LRPAP1 (LDL receptor related protein associated protein 1), Chlorocebus sabaeus

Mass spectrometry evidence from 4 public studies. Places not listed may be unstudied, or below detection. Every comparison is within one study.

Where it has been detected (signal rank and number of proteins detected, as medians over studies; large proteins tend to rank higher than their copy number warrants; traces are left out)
- Vero E6 cells: no. 560 of 5100 (2 studies, 470 to 660)
- Vero E6 cells (Chlorocebus sabaeus with Severe acute respiratory syndrome coronavirus 2): no. 580 of 4400 (3 studies, 370 to 840)
- COS-7 cells: no. 1500 of 7900 (1 study)

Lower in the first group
- Vero E6 African green monkey kidney cells | SARS-CoV-2 infection (24 h) vs mock | 1.3× (n=3)